== LRP1 (Prolow-density lipoprotein receptor-related protein 1) in Macaca mulatta ==

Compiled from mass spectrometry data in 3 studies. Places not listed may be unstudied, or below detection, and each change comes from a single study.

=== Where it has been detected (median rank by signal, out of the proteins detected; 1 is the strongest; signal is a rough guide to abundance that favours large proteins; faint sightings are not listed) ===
cerebrospinal fluid; #200 of 750 (1 study)
aortic arch; #560 of 4800 (1 study)
carotid artery; #550 of 4500 (1 study)
ovary; #580 of 4400 (1 study)
uterus; #640 of 4800 (1 study)
lung; #740 of 6200 (1 study)
fallopian tube; #820 of 6400 (1 study)
cecum; #1100 of 6500 (1 study)
liver; #970 of 4900 (1 study)
femoral artery; #820 of 3500 (1 study)
facial skin; #840 of 3400 (1 study)
hippocampus; #1200 of 5800 (1 study)
frontal pole; #1200 of 6000 (1 study)
femoral vein; #940 of 3300 (1 study)
spleen; #1400 of 6400 (1 study)
stomach; #1500 of 6600 (1 study)
hypothalamus; #1500 of 6100 (1 study)
superior temporal gyrus; #1700 of 6000 (1 study)
duodenum; #1800 of 5900 (1 study)

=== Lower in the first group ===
gestation day 110 vs day 85 — albumin-depleted amniotic fluid from pregnant rhesus macaques — 1.6-fold (n=7)